# Protein content of the hippocampus of 10-month-old wild-type mice (1 to 284 of 5980)

Whole hippocampi from 10-month-old wild-type mice were analysed as age-matched controls for the 5XFAD amyloid model. The tissue was lysed in SDS, digested on filters, and the peptides were fractionated and quantified by label-free mass spectrometry.

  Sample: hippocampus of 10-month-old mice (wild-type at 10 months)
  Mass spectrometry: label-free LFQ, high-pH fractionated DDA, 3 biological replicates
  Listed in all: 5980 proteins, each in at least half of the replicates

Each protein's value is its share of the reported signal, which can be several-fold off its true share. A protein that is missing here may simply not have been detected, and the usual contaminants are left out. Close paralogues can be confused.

1. Mbp – Myelin basic protein [P04370] — 31000 ppm
2. Actg1 – Actin, cytoplasmic 2 [P63260] — 24000 ppm
3. Atp1a3 – Sodium/potassium-transporting ATPase subunit alpha-3 [Q6PIC6] — 21000 ppm
4. Tuba1b – Tubulin alpha-1B chain [P05213] — 21000 ppm
5. Tubb4b – Tubulin beta-4B chain [P68372] — 19000 ppm
6. Plp1 – Myelin proteolipid protein [P60202] — 14000 ppm
7. Gapdh – Glyceraldehyde-3-phosphate dehydrogenase [P16858] — 12000 ppm
8. Cltc – Clathrin heavy chain 1 [Q68FD5] — 12000 ppm
9. Dpysl2 – Dihydropyrimidinase-related protein 2 [O08553] — 12000 ppm
10. Sptan1 – Spectrin alpha chain, non-erythrocytic 1 [B9EKJ1] — 12000 ppm
11. Aldoa – Fructose-bisphosphate aldolase A [P05064] — 10000 ppm
12. Atp5f1b – ATP synthase F(1) complex catalytic subunit beta, mitochondrial [P56480] — 9300 ppm
13. Cnp – 2',3'-cyclic-nucleotide 3'-phosphodiesterase [P16330] — 9100 ppm
14. Atp5f1a – ATP synthase F(1) complex subunit alpha, mitochondrial [Q03265] — 9000 ppm
15. Syn1 – Synapsin-1 [O88935] — 8900 ppm
16. Ywhaz – 14-3-3 protein zeta/delta [P63101] — 8800 ppm
17. Hspa8 – Heat shock cognate 71 kDa protein [P63017] — 8600 ppm
18. Eno1 – Alpha-enolase [P17182] — 7900 ppm
19. Pkm – Pyruvate kinase PKM [P52480] — 7800 ppm
20. Camk2a – Calcium/calmodulin-dependent protein kinase type II subunit alpha [P11798] — 7500 ppm
21. Slc25a4 – ADP/ATP translocase 1 [P48962] — 7400 ppm
22. Ckb – Creatine kinase B-type [Q04447] — 6400 ppm
23. Mdh2 – Malate dehydrogenase, mitochondrial [P08249] — 6400 ppm
24. Sptbn1 – Spectrin beta chain, non-erythrocytic 1 [Q62261] — 6200 ppm
25. Slc1a2 – Excitatory amino acid transporter 2 [P43006] — 5600 ppm
26. Atp1b1 – Sodium/potassium-transporting ATPase subunit beta-1 [P14094] — 5600 ppm
27. Gnb1 – Guanine nucleotide-binding protein G(I)/G(S)/G(T) subunit beta-1 [P62874] — 5300 ppm
28. Stxbp1 – Syntaxin-binding protein 1 [O08599] — 5300 ppm
29. Tubb2b – Tubulin beta-2B chain [Q9CWF2] — 5300 ppm
30. Nsf – Vesicle-fusing ATPase [P46460] — 5300 ppm
31. Dnm1 – Dynamin-1 [P39053] — 5100 ppm
32. Got2 – Aspartate aminotransferase, mitochondrial [P05202] — 5100 ppm
33. Aco2 – Aconitate hydratase, mitochondrial [Q99KI0] — 4900 ppm
34. Syn2 – Synapsin-2 [Q64332] — 4800 ppm
35. Gnao1 – Guanine nucleotide-binding protein G(o) subunit alpha [P18872] — 4600 ppm
36. H4c1 – Histone H4 [P62806] — 4600 ppm
37. Gpm6a – Neuronal membrane glycoprotein M6-a [P35802] — 4300 ppm
38. Atp6v1a – V-type proton ATPase catalytic subunit A [P50516] — 4100 ppm
39. Hsp90ab1 – Heat shock protein HSP 90-beta [P11499] — 3900 ppm
40. Hk1 – Hexokinase-1 [P17710] — 3600 ppm
41. Ywhae – 14-3-3 protein epsilon [P62259] — 3600 ppm
42. Ppp3ca – Protein phosphatase 3 catalytic subunit alpha [P63328] — 3400 ppm
43. Pgk1 – Phosphoglycerate kinase 1 [P09411] — 3400 ppm
44. Ldhb – L-lactate dehydrogenase B chain [P16125] — 3300 ppm
45. Glul – Glutamine synthetase [P15105] — 3300 ppm
46. Dync1h1 – Cytoplasmic dynein 1 heavy chain 1 [Q9JHU4] — 3200 ppm
47. Ppia – Peptidyl-prolyl cis-trans isomerase A [P17742] — 3200 ppm
48. Eef1a1 – Elongation factor 1-alpha 1 [P10126] — 3200 ppm
49. Tpi1 – Triosephosphate isomerase [P17751] — 3000 ppm
50. Vdac1 – Non-selective voltage-gated ion channel VDAC1 [Q60932] — 3000 ppm
51. Calm1 – Calmodulin [Q3UKW2] — 2900 ppm
52. Got1 – Aspartate aminotransferase, cytoplasmic [P05201] — 2900 ppm
53. Map2 – Microtubule-associated protein 2 [P20357] — 2900 ppm
54. Gpi – Glucose-6-phosphate isomerase [P06745] — 2900 ppm
55. Syt1 – Synaptotagmin-1 [P46096] — 2900 ppm
56. Atp6v1b2 – V-type proton ATPase subunit B, brain isoform [P62814] — 2800 ppm
57. H2bc12/H2bc7/Hist1h2bp/… – Histone H2B type 1-K [Q8CGP1] — 2800 ppm
58. Eno2 – Gamma-enolase [P17183] — 2800 ppm
59. Ap2b1 – AP-2 complex subunit beta [Q9DBG3] — 2700 ppm
60. Mdh1 – Malate dehydrogenase, cytoplasmic [P14152] — 2700 ppm
61. Slc25a3 – Solute carrier family 25 member 3 [Q8VEM8] — 2700 ppm
62. H2ac20/Hist2h2aa1 – Histone H2A type 2-C [Q64523] — 2500 ppm
63. Ap2a1 – AP-2 complex subunit alpha-1 [P17426] — 2500 ppm
64. Pgam1 – Phosphoglycerate mutase 1 [Q9DBJ1] — 2500 ppm
65. Cntn1 – Contactin-1 [P12960] — 2400 ppm
66. Ldha – L-lactate dehydrogenase A chain [P06151] — 2400 ppm
67. Sptbn2 – Spectrin beta chain [Q68FG2] — 2400 ppm
68. Camk2b – Calcium/calmodulin-dependent protein kinase type II subunit beta [P28652] — 2400 ppm
69. Atp1a2 – Sodium/potassium-transporting ATPase subunit alpha-2 [Q6PIE5] — 2400 ppm
70. Map1a – Microtubule-associated protein 1A [Q9QYR6] — 2300 ppm
71. Atp1a1 – Sodium/potassium-transporting ATPase subunit alpha-1 [Q8VDN2] — 2300 ppm
72. Synj1 – Synaptojanin-1 [E9Q7S0] — 2300 ppm
73. Arf3 – ADP-ribosylation factor 3 [P61205] — 2200 ppm
74. Idh3a – Isocitrate dehydrogenase [NAD] subunit alpha, mitochondrial [Q9D6R2] — 2200 ppm
75. Ywhag – 14-3-3 protein gamma [P61982] — 2200 ppm
76. Uqcrc2 – Cytochrome b-c1 complex subunit 2, mitochondrial [Q9DB77] — 2200 ppm
77. Ckmt1 – Creatine kinase U-type, mitochondrial [P30275] — 2100 ppm
78. Cldn11 – Claudin-11 [Q60771] — 2100 ppm
79. Ank2 – Ankyrin-2 [Q8C8R3] — 2100 ppm
80. Aldoc – Fructose-bisphosphate aldolase C [P05063] — 2100 ppm
81. Cs – Citrate synthase, mitochondrial [Q9CZU6] — 2100 ppm
82. Cfl1 – Cofilin-1 [P18760] — 2100 ppm
83. Cracdl – Capping protein inhibiting regulator of actin like [E9Q3M9] — 2100 ppm
84. Atp6v0a1 – V-type proton ATPase 116 kDa subunit a 1 [Q9Z1G4] — 2100 ppm
85. Gfap – Glial fibrillary acidic protein [P03995] — 2100 ppm
86. Hsp90aa1 – Heat shock protein HSP 90-alpha [P07901] — 2100 ppm
87. H3-3a/H3-5 – Histone H3.3 [P84244] — 2100 ppm
88. Nefm – Neurofilament medium polypeptide [P08553] — 2000 ppm
89. Thy1 – Thy-1 membrane glycoprotein [P01831] — 2000 ppm
90. Snap25 – Synaptosomal-associated protein 25 [P60879] — 2000 ppm
91. Gdi1 – Rab GDP dissociation inhibitor alpha [P50396] — 2000 ppm
92. Gstm1 – Glutathione S-transferase Mu 1 [P10649] — 2000 ppm
93. Hspd1 – 60 kDa heat shock protein, mitochondrial [P63038] — 2000 ppm
94. Rab3a – Ras-related protein Rab-3A [P63011] — 1900 ppm
95. Ncdn – Neurochondrin [Q9Z0E0] — 1900 ppm
96. Syp – Synaptophysin [Q62277] — 1900 ppm
97. Rps27a – Ubiquitin-ribosomal protein eS31 fusion protein [P62983] — 1900 ppm
98. Glud1 – Glutamate dehydrogenase 1, mitochondrial [P26443] — 1800 ppm
99. Snca – Alpha-synuclein [O55042] — 1800 ppm
100. Ina – Alpha-internexin [P46660] — 1800 ppm
101. Tuba4a – Tubulin alpha-4A chain [P68368] — 1800 ppm
102. Uchl1 – Ubiquitin carboxyl-terminal hydrolase isozyme L1 [Q9R0P9] — 1800 ppm
103. Atp2b3 – Calcium-transporting ATPase [Q0VF55] — 1700 ppm
104. Snap91 – Clathrin coat assembly protein AP180 [Q61548] — 1700 ppm
105. Mapt – Microtubule-associated protein tau [P10637] — 1700 ppm
106. Ap2a2 – AP-2 complex subunit alpha-2 [P17427] — 1700 ppm
107. Prkcg – Protein kinase C gamma type [P63318] — 1700 ppm
108. Cadps – Calcium-dependent secretion activator 1 [Q80TJ1] — 1700 ppm
109. Atp5f1c – ATP synthase F(1) complex subunit gamma, mitochondrial [Q91VR2] — 1700 ppm
110. Vdac2 – Non-selective voltage-gated ion channel VDAC2 [Q60930] — 1700 ppm
111. Idh3b – Isocitrate dehydrogenase [Q91VA7] — 1600 ppm
112. Crmp1 – Dihydropyrimidinase-related protein 1 [Q6P1J1] — 1600 ppm
113. Mobp – Myelin-associated oligodendrocyte basic protein [Q9D2P8] — 1600 ppm
114. Pygb – Glycogen phosphorylase, brain form [Q8CI94] — 1600 ppm
115. Map6 – Microtubule-associated protein 6 [Q7TSJ2] — 1600 ppm
116. Pebp1 – Phosphatidylethanolamine-binding protein 1 [P70296] — 1600 ppm
117. Basp1 – Brain acid soluble protein 1 [Q91XV3] — 1600 ppm
118. Hpca – Neuron-specific calcium-binding protein hippocalcin [P84075] — 1600 ppm
119. Ywhab – 14-3-3 protein beta/alpha [Q9CQV8] — 1500 ppm
120. Atp5po – ATP synthase peripheral stalk subunit OSCP, mitochondrial [Q9DB20] — 1500 ppm
121. Slc25a12 – Electrogenic aspartate/glutamate antiporter SLC25A12, mitochondrial [Q8BH59] — 1500 ppm
122. Ncam1 – Neural cell adhesion molecule 1 [P13595] — 1500 ppm
123. Plec – Plectin [Q9QXS1] — 1500 ppm
124. Ca2 – Carbonic anhydrase 2 [P00920] — 1500 ppm
125. Nefl – Neurofilament light polypeptide [P08551] — 1500 ppm
126. Gdi2 – Rab GDP dissociation inhibitor beta [Q61598] — 1500 ppm
127. Tubb4a – Tubulin beta-4A chain [Q9D6F9] — 1500 ppm
128. Slc25a5 – ADP/ATP translocase 2 [P51881] — 1500 ppm
129. Bsn – Protein bassoon [O88737] — 1500 ppm
130. Tubb3 – Tubulin beta-3 chain [Q9ERD7] — 1500 ppm
131. Pdha1 – Pyruvate dehydrogenase E1 component subunit alpha, somatic form, mitochondrial [P35486] — 1400 ppm
132. Syngap1 – Ras/Rap GTPase-activating protein SynGAP [F6SEU4] — 1400 ppm
133. Prdx5 – Peroxiredoxin-5, mitochondrial [P99029] — 1400 ppm
134. Pfkm – ATP-dependent 6-phosphofructokinase, muscle type [P47857] — 1400 ppm
135. Tnr – Tenascin-R [Q8BYI9] — 1400 ppm
136. Uba1 – Ubiquitin-like modifier-activating enzyme 1 [Q02053] — 1400 ppm
137. Uqcrc1 – Cytochrome b-c1 complex subunit 1, mitochondrial [Q9CZ13] — 1400 ppm
138. Stx1b – Syntaxin-1B [P61264] — 1400 ppm
139. Map1b – Microtubule-associated protein 1B [P14873] — 1400 ppm
140. Atp2a2 – Sarcoplasmic/endoplasmic reticulum calcium ATPase 2 [O55143] — 1400 ppm
141. Ndufs1 – NADH-ubiquinone oxidoreductase 75 kDa subunit, mitochondrial [Q91VD9] — 1400 ppm
142. Actb – Actin, cytoplasmic 1 [Q3UBP6] — 1400 ppm
143. Ppp2r1a – Serine/threonine-protein phosphatase 2A 65 kDa regulatory subunit A alpha isoform [Q76MZ3] — 1300 ppm
144. Tkt – Transketolase [P40142] — 1300 ppm
145. Dlat – Dihydrolipoyllysine-residue acetyltransferase component of pyruvate dehydrogenase complex, mitochondrial [Q8BMF4] — 1300 ppm
146. Septin7 – Septin [E9Q1G8] — 1300 ppm
147. Atp2b1 – Plasma membrane calcium-transporting ATPase 1 [G5E829] — 1300 ppm
148. Mtco2 – Cytochrome c oxidase subunit 2 [P00405] — 1300 ppm
149. Cox4i1 – Cytochrome c oxidase subunit 4 isoform 1, mitochondrial [P19783] — 1300 ppm
150. Ap2m1 – AP-2 complex subunit mu [P84091] — 1200 ppm
151. Slc1a3 – Excitatory amino acid transporter 1 [P56564] — 1200 ppm
152. Gpd2 – Glycerol-3-phosphate dehydrogenase, mitochondrial [Q64521] — 1200 ppm
153. Ndufa4 – Cytochrome c oxidase subunit NDUFA4 [Q62425] — 1200 ppm
154. Gnb2 – Guanine nucleotide-binding protein G(I)/G(S)/G(T) subunit beta-2 [P62880] — 1200 ppm
155. Sdha – Succinate dehydrogenase [ubiquinone] flavoprotein subunit, mitochondrial [Q8K2B3] — 1200 ppm
156. Atp6v0d1 – V-type proton ATPase subunit d 1 [P51863] — 1200 ppm
157. Vcp – Transitional endoplasmic reticulum ATPase [Q01853] — 1200 ppm
158. Hspa12a – Heat shock 70 kDa protein 12A [Q8K0U4] — 1200 ppm
159. Atp6v1e1 – V-type proton ATPase subunit E 1 [P50518] — 1200 ppm
160. Vsnl1 – Visinin-like protein 1 [P62761] — 1200 ppm
161. Cap1 – Adenylyl cyclase-associated protein 1 [P40124] — 1200 ppm
162. Napb – Beta-soluble NSF attachment protein [P28663] — 1100 ppm
163. Abat – 4-aminobutyrate aminotransferase, mitochondrial [P61922] — 1100 ppm
164. Epb41l3 – Band 4.1-like protein 3 [Q9WV92] — 1100 ppm
165. Ywhah – 14-3-3 protein eta [P68510] — 1100 ppm
166. Ywhaq – 14-3-3 protein theta [P68254] — 1100 ppm
167. Crym – Ketimine reductase mu-crystallin [O54983] — 1100 ppm
168. Septin5 – Septin-5 [Q9Z2Q6] — 1100 ppm
169. Suclg1 – Succinate--CoA ligase [ADP/GDP-forming] subunit alpha, mitochondrial [Q9WUM5] — 1100 ppm
170. Dmxl2 – DmX-like protein 2 [Q8BPN8] — 1100 ppm
171. Vamp2 – Vesicle-associated membrane protein 2 [P63044] — 1100 ppm
172. Pfkp – ATP-dependent 6-phosphofructokinase, platelet type [Q9WUA3] — 1100 ppm
173. Pdhb – Pyruvate dehydrogenase E1 component subunit beta, mitochondrial [Q9D051] — 1100 ppm
174. Hnrnpa3 – Heterogeneous nuclear ribonucleoprotein A3 [Q8BG05] — 1100 ppm
175. Actn1 – F-actin cross-linking protein [A1BN54] — 1100 ppm
176. Nme2 – Nucleoside diphosphate kinase B [Q01768] — 1000 ppm
177. Prdx6 – Peroxiredoxin-6 [O08709] — 1000 ppm
178. Sh3gl2 – Endophilin-A1 [Q62420] — 1000 ppm
179. Cpne6 – Copine-6 [Q9Z140] — 1000 ppm
180. Atp6v1h – V-type proton ATPase subunit H [Q8BVE3] — 1000 ppm
181. Nfasc – Neurofascin [E9PW06] — 1000 ppm
182. Pacsin1 – Protein kinase C and casein kinase substrate in neurons protein 1 [Q61644] — 1000 ppm
183. Tuba1a – Tubulin alpha-1A chain [P68369] — 1000 ppm
184. Hspa9 – Stress-70 protein, mitochondrial [P38647] — 990 ppm
185. Mog – Myelin-oligodendrocyte glycoprotein [Q61885] — 990 ppm
186. Myo5a – Unconventional myosin-Va [D3YZ62] — 990 ppm
187. Eef2 – Elongation factor 2 [P58252] — 980 ppm
188. Vdac3 – Non-selective voltage-gated ion channel VDAC3 [Q5EBQ0] — 970 ppm
189. Ogdh – 2-oxoglutarate dehydrogenase complex component E1 [Q60597] — 970 ppm
190. Atp5pd – ATP synthase peripheral stalk subunit d, mitochondrial [Q9DCX2] — 970 ppm
191. Slc25a22 – Mitochondrial glutamate carrier 1 [Q9D6M3] — 960 ppm
192. Rab6a – Ras-related protein Rab-6A [P35279] — 950 ppm
193. Mapk1 – Mitogen-activated protein kinase 1 [P63085] — 940 ppm
194. Add1 – Alpha-adducin [Q9QYC0] — 930 ppm
195. Sirt2 – NAD-dependent protein deacetylase sirtuin-2 [Q8VDQ8] — 930 ppm
196. Slc12a5 – Solute carrier family 12 member 5 [Q91V14] — 920 ppm
197. Immt – MICOS complex subunit Mic60 [Q8CAQ8] — 910 ppm
198. Fasn – Fatty acid synthase [P19096] — 910 ppm
199. Sod2 – Superoxide dismutase [Mn], mitochondrial [P09671] — 910 ppm
200. Cand1 – Cullin-associated NEDD8-dissociated protein 1 [Q6ZQ38] — 900 ppm
201. Fh – Fumarate hydratase, mitochondrial [P97807] — 900 ppm
202. Hspa4 – Heat shock 70 kDa protein 4 [Q61316] — 900 ppm
203. Pclo – Protein piccolo [Q9QYX7] — 890 ppm
204. Cyfip2 – Cytoplasmic FMR1-interacting protein 2 [Q5SQX6] — 880 ppm
205. Aldh5a1 – Succinate-semialdehyde dehydrogenase, mitochondrial [Q8BWF0] — 880 ppm
206. Gria2 – Glutamate receptor 2 [P23819] — 880 ppm
207. Wdr1 – WD repeat-containing protein 1 [O88342] — 880 ppm
208. Sucla2 – Succinate--CoA ligase [ADP-forming] subunit beta, mitochondrial [Q9Z2I9] — 880 ppm
209. Hnrnpa2b1 – Heterogeneous nuclear ribonucleoproteins A2/B1 [O88569] — 870 ppm
210. Ndufv1 – NADH dehydrogenase [ubiquinone] flavoprotein 1, mitochondrial [Q91YT0] — 860 ppm
211. Dld – Dihydrolipoyl dehydrogenase, mitochondrial [O08749] — 840 ppm
212. Slc17a7 – Vesicular glutamate transporter 1 [Q3TXX4] — 840 ppm
213. Atp5pb – ATP synthase peripheral stalk subunit b, mitochondrial [Q9CQQ7] — 840 ppm
214. Cycs – Cytochrome c, somatic [P62897] — 830 ppm
215. Pdia3 – Protein disulfide-isomerase A3 [P27773] — 830 ppm
216. Dlg4 – Disks large homolog 4 [Q62108] — 830 ppm
217. Tufm – Elongation factor Tu, mitochondrial [Q8BFR5] — 830 ppm
218. Arpc2 – Actin-related protein 2/3 complex subunit 2 [Q9CVB6] — 830 ppm
219. Rac1 – Ras-related C3 botulinum toxin substrate 1 [P63001] — 830 ppm
220. Sfxn3 – Sideroflexin-3 [Q91V61] — 820 ppm
221. Hspa5 – Endoplasmic reticulum chaperone BiP [P20029] — 810 ppm
222. Acat1 – Acetyl-CoA acetyltransferase, mitochondrial [Q8QZT1] — 810 ppm
223. Nptn – Neuroplastin [P97300] — 810 ppm
224. Camkv – CaM kinase-like vesicle-associated protein [Q3UHL1] — 800 ppm
225. Amph – Amphiphysin [Q7TQF7] — 790 ppm
226. Sv2a – Synaptic vesicle glycoprotein 2A [Q9JIS5] — 790 ppm
227. Tppp – Tubulin polymerization-promoting protein [Q7TQD2] — 790 ppm
228. Dnm1l – Dynamin-1-like protein [Q8K1M6] — 780 ppm
229. Sncb – Beta-synuclein [Q91ZZ3] — 780 ppm
230. Eef1a2 – Elongation factor 1-alpha 2 [P62631] — 780 ppm
231. Syngr3 – Synaptogyrin-3 [Q8R191] — 780 ppm
232. Atp6v1c1 – V-type proton ATPase subunit C 1 [Q9Z1G3] — 770 ppm
233. Ppp3r1 – Calcineurin subunit B type 1 [Q63810] — 770 ppm
234. Oxct1 – Succinyl-CoA:3-ketoacid coenzyme A transferase 1, mitochondrial [Q9D0K2] — 760 ppm
235. Actr2 – Actin-related protein 2 [P61161] — 760 ppm
236. Arpc1a – Actin-related protein 2/3 complex subunit 1A [Q9R0Q6] — 760 ppm
237. Dnajc5 – DnaJ homolog subfamily C member 5 [P60904] — 760 ppm
238. Gstp1/Gstp2 – Glutathione S-transferase P 1 [P19157] — 760 ppm
239. Capza2 – F-actin-capping protein subunit alpha-2 [P47754] — 760 ppm
240. Rtn1 – Reticulon-1 [Q8K0T0] — 750 ppm
241. Nckap1 – Nck-associated protein 1 [P28660] — 750 ppm
242. Hnrnpk – Heterogeneous nuclear ribonucleoprotein K [P61979] — 740 ppm
243. Ndufa9 – NADH dehydrogenase [ubiquinone] 1 alpha subcomplex subunit 9, mitochondrial [Q9DC69] — 730 ppm
244. Srcin1 – SRC kinase signaling inhibitor 1 [B1AQX9] — 730 ppm
245. Tubb5 – Tubulin beta-5 chain [P99024] — 730 ppm
246. Cox6c – Cytochrome c oxidase subunit 6C [Q9CPQ1] — 730 ppm
247. Ahcyl1 – S-adenosylhomocysteine hydrolase-like protein 1 [Q80SW1] — 730 ppm
248. Prdx1 – Peroxiredoxin-1 [P35700] — 730 ppm
249. Ncan – Neurocan core protein [P55066] — 720 ppm
250. Ndrg2 – Protein NDRG2 [Q9QYG0] — 720 ppm
251. Capzb – F-actin-capping protein subunit beta [P47757] — 710 ppm
252. Aak1 – AP2-associated protein kinase 1 [Q3UHJ0] — 710 ppm
253. Cox7a2 – Cytochrome c oxidase subunit 7A2, mitochondrial [P48771] — 710 ppm
254. Ube2n – Ubiquitin-conjugating enzyme E2 N [P61089] — 700 ppm
255. Prdx2 – Peroxiredoxin-2 [Q61171] — 700 ppm
256. Gstm5 – Glutathione S-transferase Mu 5 [P48774] — 700 ppm
257. Idh3g – Isocitrate dehydrogenase [NAD] subunit gamma 1, mitochondrial [P70404] — 700 ppm
258. Wdr7 – WD repeat-containing protein 7 [Q920I9] — 700 ppm
259. Pfkl – ATP-dependent 6-phosphofructokinase, liver type [P12382] — 700 ppm
260. Septin11 – Septin-11 [Q8C1B7] — 700 ppm
261. Cntnap1 – Contactin-associated protein 1 [O54991] — 690 ppm
262. Prkcb – Protein kinase C beta type [P68404] — 690 ppm
263. Atp6v0c – V-type proton ATPase 16 kDa proteolipid subunit c [P63082] — 690 ppm
264. Hsph1 – Heat shock protein 105 kDa [Q61699] — 690 ppm
265. Epb41l1 – Band 4.1-like protein 1 [Q9Z2H5] — 690 ppm
266. Atp1b2 – Sodium/potassium-transporting ATPase subunit beta-2 [P14231] — 680 ppm
267. Bin1 – Myc box-dependent-interacting protein 1 [O08539] — 670 ppm
268. Rtn4 – Reticulon-4 [Q99P72] — 670 ppm
269. Stip1 – Stress-induced-phosphoprotein 1 [Q60864] — 670 ppm
270. Add2 – Beta-adducin [Q9QYB8] — 670 ppm
271. Pfn1 – Profilin-1 [P62962] — 660 ppm
272. Atp2b2 – Plasma membrane calcium-transporting ATPase 2 [Q9R0K7] — 660 ppm
273. Rab1a – Ras-related protein Rab-1A [P62821] — 650 ppm
274. Slc3a2 – Amino acid transporter heavy chain SLC3A2 [P10852] — 650 ppm
275. Acot7 – Cytosolic acyl coenzyme A thioester hydrolase [Q91V12] — 650 ppm
276. Qdpr – Dihydropteridine reductase [Q8BVI4] — 650 ppm
277. Cox5a – Cytochrome c oxidase subunit 5A, mitochondrial [P12787] — 650 ppm
278. Tpm3 – Tropomyosin alpha-3 chain [P21107] — 640 ppm
279. Npepps – Puromycin-sensitive aminopeptidase [Q11011] — 640 ppm
280. Gda – Guanine deaminase [Q9R111] — 640 ppm
281. Bcan – Brevican core protein [Q61361] — 640 ppm
282. Lsamp – Limbic system-associated membrane protein [Q8BLK3] — 640 ppm
283. Gnaq – Guanine nucleotide-binding protein G(q) subunit alpha [P21279] — 630 ppm
284. Plcb1 – 1-phosphatidylinositol 4,5-bisphosphate phosphodiesterase beta-1 [Q9Z1B3] — 630 ppm

The most abundant proteins are myelin components (MBP, PLP1, CNP), neuronal proteins such as the alpha-3 Na/K-ATPase, synapsins and CaMKII alpha, and cytoskeletal, glycolytic and mitochondrial proteins. Astrocyte markers such as glutamate transporter EAAT2 and glutamine synthetase also rank high.